Protein kinase C and casein kinase substrate in neurons 3 (pacsin3), Danio rerio

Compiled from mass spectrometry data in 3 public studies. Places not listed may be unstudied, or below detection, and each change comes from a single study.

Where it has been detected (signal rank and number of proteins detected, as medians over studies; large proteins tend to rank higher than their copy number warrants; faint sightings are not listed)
  sperm | #670 of 4700 (1 study)
  embryo | #2000 of 7700 (1 study)
  larval trunk | #2300 of 5700 (1 study)